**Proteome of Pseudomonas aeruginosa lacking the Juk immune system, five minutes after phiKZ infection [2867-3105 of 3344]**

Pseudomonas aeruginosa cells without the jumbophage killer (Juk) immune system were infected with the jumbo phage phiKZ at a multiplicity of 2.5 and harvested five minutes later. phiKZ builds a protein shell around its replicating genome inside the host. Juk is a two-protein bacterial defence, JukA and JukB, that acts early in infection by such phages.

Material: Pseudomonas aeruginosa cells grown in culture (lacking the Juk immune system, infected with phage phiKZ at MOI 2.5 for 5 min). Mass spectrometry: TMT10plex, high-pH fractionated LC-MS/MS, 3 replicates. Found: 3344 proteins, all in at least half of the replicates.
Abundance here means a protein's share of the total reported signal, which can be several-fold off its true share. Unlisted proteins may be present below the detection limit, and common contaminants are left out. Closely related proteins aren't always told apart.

DUF2780 domain-containing protein (PA0460): 6.2 ppm; PHIKZ190 (Q8SCX2): 6.2 ppm, detected in 2 of 3; Probable amino acid permease (PA2041): 6.2 ppm, detected in 2 of 3; Peptidyl-prolyl cis-trans isomerase C1 (ppiC1): 6.1 ppm; Probable transcriptional regulator (PA3778): 6.1 ppm; Probable Resistance-Nodulation-Cell Division (RND) efflux membrane fusion protein (PA3677): 6.1 ppm; Probable permease of ABC transporter (PA5154): 6.1 ppm, detected in 2 of 3; Alpha-ribazole phosphatase (PA1280): 6 ppm; DUF72 domain-containing protein (PA3683): 6 ppm; Nitroreductase domain-containing protein (PA1274): 6 ppm; PHIKZ013 (Q8SDE9): 6 ppm; Probable transcriptional regulator (PA1315): 5.9 ppm; 2-amino-4-hydroxy-6-hydroxymethyldihydropteridine pyrophosphokinase (folK): 5.9 ppm, detected in 2 of 3; Histidine kinase (PA3206): 5.9 ppm, detected in 2 of 3; Protease PfpI (pfpI): 5.8 ppm, detected in 2 of 3; DctA-YdbH domain-containing protein (PA5307): 5.8 ppm; Conserved membrane protein (PA1963): 5.8 ppm; Type VI secretion system baseplate subunit TssG (PA0089): 5.8 ppm; Probable transcriptional regulator (PA2281): 5.8 ppm.
VWFA domain-containing protein (PA3074): 5.8 ppm; Large ribosomal subunit protein bL31B (rpmE2): 5.7 ppm, detected in 2 of 3; Probable transcriptional regulator (PA0207): 5.7 ppm, detected in 2 of 3; O-antigen ligase (waaL): 5.7 ppm; PHIKZ041.2 (L7SZ01): 5.7 ppm, detected in 2 of 3; Probable transcriptional regulator (PA4787): 5.7 ppm, detected in 2 of 3; PHIKZ135 (Q8SD27): 5.7 ppm, detected in 2 of 3; RcpA (rcpA): 5.7 ppm; Probable transcriptional regulator (PA2299): 5.7 ppm; Nucleotidyltransferase (PA4584): 5.7 ppm, detected in 2 of 3; CMD domain-containing protein (PA4486): 5.7 ppm; Anti-sigma factor SbrR (PA2895): 5.6 ppm; Probable transcriptional regulator (PA0272): 5.6 ppm, detected in 2 of 3; LysM domain-containing protein (PA4924): 5.6 ppm; PHIKZ240 (Q8SCS2): 5.6 ppm; PHIKZ224 (Q8SCT8): 5.6 ppm; Beta-lactamase expression regulator AmpD (ampD): 5.6 ppm, detected in 2 of 3; Cyclic-guanylate-specific phosphodiesterase (PA3825): 5.6 ppm; Pyr_redox_2 domain-containing protein (PA2691): 5.6 ppm, detected in 2 of 3.
Glutathione S-transferase family protein (PA3855): 5.6 ppm; Potential phenazine-modifying enzyme (phzH): 5.5 ppm; Nudix hydrolase domain-containing protein (PA3755): 5.5 ppm, detected in 2 of 3; DUF5348 domain-containing protein (PA0568): 5.5 ppm, detected in 2 of 3; Methyl-accepting chemotaxis protein CtpL (ctpL): 5.5 ppm; Probable hydrolase (PA3226): 5.5 ppm; Beta-ketoadipyl-CoA thiolase (pcaF): 5.5 ppm; RNA polymerase sigma factor RpoH (rpoH): 5.5 ppm; Exodeoxyribonuclease 7 small subunit (xseB): 5.5 ppm; DUF4870 domain-containing protein (PA5333): 5.5 ppm; TonB-dependent receptor (PA1613): 5.4 ppm; DUF1788 domain-containing protein (PA4535): 5.4 ppm; 3'-phosphate/5'-hydroxy nucleic acid ligase (PA5471): 5.4 ppm; Type VI secretion system membrane subunit TssM (PA1669): 5.4 ppm; DUF6436 domain-containing protein (PA0307): 5.4 ppm, detected in 2 of 3; Aminotran_5 domain-containing protein (PA2958): 5.4 ppm, detected in 2 of 3; Methyltranfer_dom domain-containing protein (PA1088): 5.3 ppm; Probable short-chain dehydrogenase (PA3883): 5.3 ppm; Beta-ketoadipate enol-lactone hydrolase (pcaD): 5.3 ppm, detected in 2 of 3.
CsaA protein (csaA): 5.3 ppm, detected in 2 of 3; Class I SAM-dependent methyltransferase (PA1860): 5.3 ppm; Histone acetyltransferase HPA2 (PA2632): 5.3 ppm, detected in 2 of 3; DUF4234 domain-containing protein (PA1126): 5.3 ppm; Probable permease of ABC transporter (PA5230): 5.3 ppm, detected in 2 of 3; PvdN (pvdN): 5.3 ppm, detected in 2 of 3; Peptidase (PA1733): 5.3 ppm; Toxin protein Tse4 (tse4): 5.2 ppm, detected in 2 of 3; Probable transcriptional regulator (PA4906): 5.2 ppm, detected in 2 of 3; Probable phospholipase (PA4339): 5.2 ppm, detected in 2 of 3; Probable transcriptional regulator (PA1627): 5.2 ppm; Probable chemotaxis transducer (PA1251): 5.2 ppm; DUF3530 family protein (PA0599): 5.2 ppm; Probable transcriptional regulator (PA4135): 5.2 ppm; DUF2599 domain-containing protein (PA1914): 5.2 ppm; Probable transcriptional regulator (PA0535): 5.2 ppm; Probable 2-hydroxyacid dehydrogenase (PA2263): 5.2 ppm; Glycosyltransferase WbpY (wbpY): 5.2 ppm, detected in 2 of 3; Pesticin domain-containing protein (PA2223): 5.1 ppm, detected in 2 of 3.
AB hydrolase-1 domain-containing protein (poxA): 5.1 ppm; TNase-like domain-containing protein (PA2750): 5.1 ppm, detected in 2 of 3; Peptidase_M23 domain-containing protein (PA5551): 5.1 ppm; Probable secretion protein (PA3136): 5.1 ppm; Cytochrome P450 (PA3331): 5.1 ppm; Probable transcriptional regulator (PA4902): 5.1 ppm; Probable sigma-70 factor, ECF subfamily (PA2896): 5.1 ppm; Peptide ABC transporter permease (PA4065): 5.1 ppm; Polyamine transport protein PotH (spuG): 5 ppm, detected in 2 of 3; 5-methyltetrahydropteroyltriglutamate--homocysteine methyltransferase (metE): 5 ppm; Probable two-component response regulator (PA0756): 5 ppm; TerC family protein (PA2549): 5 ppm; 4HBT domain-containing protein (PA4830): 5 ppm; Transcriptional regulatory protein GltR (gltR): 5 ppm, detected in 2 of 3; Prepilin leader peptidase/N-methyltransferase (pilD): 5 ppm; Polyribonucleotide nucleotidyltransferase (PA3962): 5 ppm, detected in 2 of 3; Probable short-chain dehydrogenase (PA1470): 5 ppm, detected in 2 of 3; Pyoverdine synthetase F (pvdF): 5 ppm, detected in 2 of 3; Sel1 repeat family protein (PA4516): 5 ppm.
Probable sodium:solute symport protein (PA1418): 5 ppm; Intermembrane phospholipid transport system permease protein MlaE (PA3211): 5 ppm; Esterase TesA (tesA): 4.9 ppm, detected in 2 of 3; Tetraacyldisaccharide 4'-kinase (lpxK): 4.9 ppm; Probable two-component response regulator (PA3077): 4.9 ppm, detected in 2 of 3; 6-carboxy-5,6,7,8-tetrahydropterin synthase (PA2666): 4.9 ppm; PHIKZ127 (Q8SD35): 4.9 ppm; HTH hxlR-type domain-containing protein (PA1607): 4.9 ppm; Flagellar biosynthesis protein FlhF (flhF): 4.8 ppm; Methyltransf_11 domain-containing protein (PA2679): 4.8 ppm, detected in 2 of 3; BfiR (bfiR): 4.8 ppm; (Na+)-NQR maturation NqrM (PA2992): 4.8 ppm; PALP domain-containing protein (PA0851): 4.8 ppm, detected in 2 of 3; Probable thiosulfate sulfurtransferase (PA2603): 4.8 ppm, detected in 2 of 3; Polyamine transport protein PotB (potB): 4.8 ppm; Lactamase_B domain-containing protein (PA4348): 4.8 ppm; DAO domain-containing protein (PA5145): 4.8 ppm, detected in 2 of 3; Small-conductance mechanosensitive channel (PA4925): 4.8 ppm; Alkaline protease secretion ATP-binding protein AprD (aprD): 4.8 ppm.
(R)-3-hydroxydecanoyl-ACP:CoA transacylase (phaG): 4.8 ppm; Probable transcriptional regulator (PA1142): 4.8 ppm, detected in 2 of 3; Probable N-acetylglucosamine-6-phosphate deacetylase (PA3758): 4.8 ppm; Probable major facilitator superfamily (MFS) transporter (PA4622): 4.8 ppm, detected in 2 of 3; Two-component response regulator PprB (pprB): 4.7 ppm, detected in 2 of 3; MAPEG family protein (PA0540): 4.7 ppm; Pentapeptide repeat-containing protein (PA2461): 4.7 ppm, detected in 2 of 3; PilZ domain-containing protein (PA0012): 4.7 ppm, detected in 2 of 3; ATPase (PA2117): 4.7 ppm, detected in 2 of 3; UPF0162 protein PA3419 (PA3419): 4.7 ppm; Metal-dependent hydrolase (PA0830): 4.7 ppm, detected in 2 of 3; Probable acyl-CoA thiolase (PA1736): 4.7 ppm; Lactamase_B domain-containing protein (PA1012): 4.7 ppm; UPF0178 protein PA5247 (PA5247): 4.6 ppm, detected in 2 of 3; Phosphoribosyl-ATP pyrophosphatase (hisE): 4.5 ppm; Outer membrane protein OprJ (oprJ): 4.5 ppm; Probable transcriptional regulator (PA2692): 4.5 ppm; Transcriptional regulator AguR (aguR): 4.5 ppm; Tyrosine specific protein phosphatases domain-containing protein (PA2539): 4.5 ppm.
Protease inhibitor (PA1117): 4.5 ppm, detected in 2 of 3; Flavin_Reduct domain-containing protein (PA1644): 4.5 ppm; Aminopeptidase (PA0063): 4.5 ppm, detected in 2 of 3; Probable transcriptional regulator (PA2005): 4.5 ppm; DNA-specific endonuclease I (endA): 4.4 ppm, detected in 2 of 3; Probable Resistance-Nodulation-Cell Division (RND) efflux transporter (PA2526): 4.4 ppm, detected in 2 of 3; GSDH domain-containing protein (PA1112): 4.4 ppm, detected in 2 of 3; Diguanylate cyclase (PA0290): 4.4 ppm; DUF1963 domain-containing protein (PA3850): 4.3 ppm, detected in 2 of 3; Probable two-component response regulator (PA4032): 4.3 ppm, detected in 2 of 3; N-acetyltransferase domain-containing protein (PA1062): 4.3 ppm, detected in 2 of 3; PBPb domain-containing protein (PA1604): 4.3 ppm, detected in 2 of 3; 4HBT domain-containing protein (PA5329): 4.3 ppm, detected in 2 of 3; Putative S-adenosylmethionine-dependent methyltransferase RcsF (rcsF): 4.3 ppm, detected in 2 of 3; Probable choline transporter (PA3933): 4.3 ppm, detected in 2 of 3; PHIKZ149 (Q8SD13): 4.3 ppm, detected in 2 of 3; Thymidine phosphorylase (PA2609): 4.3 ppm, detected in 2 of 3; Probable acetyltransferase (PA3460): 4.2 ppm, detected in 2 of 3; Probable transcriptional regulator (PA0477): 4.2 ppm.
Aminopeptidase (PA1486): 4.2 ppm; Transcriptional regulator CynR (cynR): 4.2 ppm; Probable transcriptional regulator (PA1961): 4.2 ppm; Tail assembly chaperone (PA0634): 4.2 ppm; Probable short-chain dehydrogenase (PA4162): 4.2 ppm, detected in 2 of 3; Transcriptional regulator (PA0922): 4.2 ppm, detected in 2 of 3; 3-dmu-9_3-mt domain-containing protein (PA1358): 4.2 ppm, detected in 2 of 3; CBS domain-containing protein (PA1331): 4.2 ppm; Alginate biosynthesis protein AlgZ/FimS (algZ): 4.1 ppm; Probable transcriptional regulator (PA5179): 4.1 ppm; Urease subunit alpha (ureC): 4.1 ppm; DUF3301 domain-containing protein (PA5515): 4.1 ppm; EI24 domain-containing protein (PA4849): 4.1 ppm; Sec-independent protein translocase protein TatB (tatB): 4.1 ppm, detected in 2 of 3; SCP domain-containing protein (PA1139): 4.1 ppm, detected in 2 of 3; Peptide methionine sulfoxide reductase MsrB (msrB): 4.1 ppm; Na(+)/H(+) antiporter NhaB (nhaB): 4 ppm, detected in 2 of 3; Divalent metal cation transporter MntH 1 (mntH1): 4 ppm, detected in 2 of 3; Probable transcriptional regulator (PA0120): 4 ppm, detected in 2 of 3.
Cyanate hydratase (cynS): 4 ppm, detected in 2 of 3; Response regulator protein CarR (carR): 4 ppm; Probable transcriptional regulator (PA3133): 4 ppm; Macro domain-containing protein PA3693 (PA3693): 4 ppm, detected in 2 of 3; Immune protein Tsi1 (tsi1): 4 ppm, detected in 2 of 3; Purine nucleoside phosphorylase PA4543 (PA4543): 4 ppm, detected in 2 of 3; Mannose-1-phosphate guanylyltransferase (wbpW): 3.9 ppm, detected in 2 of 3; Probable transcriptional regulator (PA5293): 3.9 ppm; FUSC-like domain-containing protein (PA0454): 3.9 ppm; Anthranilate dioxygenase large subunit (antA): 3.9 ppm; UPF0213 protein PA3854 (PA3854): 3.8 ppm; NADAR domain-containing protein (PA4580): 3.8 ppm, detected in 2 of 3; Probable short-chain dehydrogenase (PA5150): 3.8 ppm, detected in 2 of 3; Methyltransferase type 12 (PA4059): 3.8 ppm, detected in 2 of 3; PseudoU_synth_2 domain-containing protein (PA2043): 3.8 ppm, detected in 2 of 3; DUF4442 domain-containing protein (PA5222): 3.7 ppm; Probable AMP-binding enzyme (PA3860): 3.7 ppm; Sensor histidine kinase GtrS (gtrS): 3.7 ppm; Probable transcriptional regulator (PA0942): 3.7 ppm.
Oxygen sensor histidine kinase NreB (PA0600): 3.7 ppm; Probable transmembrane sensor (PA1301): 3.7 ppm; PBPb domain-containing protein (PA2594): 3.7 ppm, detected in 2 of 3; Glycine-betaine-binding protein (PA3889): 3.7 ppm; PHIKZ215 (Q8SCU7): 3.7 ppm; Diguanylate cyclase TpbB (tpbB): 3.7 ppm; Probable hydrolase (PA2419): 3.7 ppm; PHIKZ143 (Q8SD19): 3.7 ppm, detected in 2 of 3; Segregation/condensation protein A (PA3198): 3.7 ppm; ABC transporter permease (PA3400): 3.7 ppm; Putative citronellyl-CoA dehydrogenase involved in catabolism of citronellol (atuD): 3.6 ppm, detected in 2 of 3; Fanconi-associated nuclease 1 homolog (fan1): 3.6 ppm; Probable transmembrane sensor (PA0150): 3.6 ppm; Pyr_redox_2 domain-containing protein (PA4170): 3.6 ppm, detected in 2 of 3; Transposase (PA0979): 3.6 ppm, detected in 2 of 3; Dipeptidase (PA4677): 3.6 ppm, detected in 2 of 3; DUF1127 domain-containing protein (PA5446): 3.6 ppm, detected in 2 of 3; Probable permease of ABC transporter (PA4503): 3.6 ppm, detected in 2 of 3; Respiratory nitrate reductase delta chain (narJ): 3.6 ppm, detected in 2 of 3.
PvdO (pvdO): 3.5 ppm, detected in 2 of 3; UPF0033 domain-containing protein (PA3632): 3.5 ppm, detected in 2 of 3; N-acetyltransferase domain-containing protein (PA2544): 3.5 ppm, detected in 2 of 3; Type III secretion regulatory protein ExsE (exsE): 3.5 ppm, detected in 2 of 3; Probable secretion protein (PA2836): 3.5 ppm, detected in 2 of 3; DoxX family protein (PA2864): 3.5 ppm, detected in 2 of 3; TonB-dependent receptor (PA0781): 3.5 ppm; D-rhamnosyltransferase WbpZ (wbpZ): 3.5 ppm; N-acetyltransferase domain-containing protein (PA1943): 3.5 ppm, detected in 2 of 3; HTH hxlR-type domain-containing protein (PA0116): 3.5 ppm; Nudix hydrolase domain-containing protein (PA3470): 3.4 ppm, detected in 2 of 3; SiaC domain-containing protein (PA0170): 3.4 ppm, detected in 2 of 3; Zn_protease domain-containing protein (PA5196): 3.4 ppm, detected in 2 of 3; Probable transcriptional regulator (PA2899): 3.4 ppm; Probable transcriptional regulator (PA3757): 3.4 ppm; Type III secretion outer membrane protein PopN (popN): 3.4 ppm; Dihydrolipoyl dehydrogenase 3 (lpd3): 3.4 ppm; Uncharacterized protein PA2026 (PA2026): 3.3 ppm; Probable transcriptional regulator (PA3433): 3.3 ppm, detected in 2 of 3.
YnbE family lipoprotein (PA5306): 3.3 ppm; STAS domain-containing protein (PA3347): 3.3 ppm; Probable transcriptional regulator (PA4499): 3.3 ppm; Inhibitor of vertebrate lysozyme (ivy): 3.3 ppm; GST C-terminal domain-containing protein (PA2610): 3.3 ppm, detected in 2 of 3; Probable transcriptional regulator (PA4784): 3.3 ppm, detected in 2 of 3; Probable peptidoglycan glycosyltransferase FtsW (ftsW): 3.3 ppm, detected in 2 of 3; PlsC domain-containing protein (PA0358): 3.3 ppm, detected in 2 of 3; PBPb domain-containing protein (PA5137): 3.3 ppm, detected in 2 of 3; Probable two-component response regulator (PA0179): 3.2 ppm; Probable transcriptional regulator (PA4145): 3.2 ppm.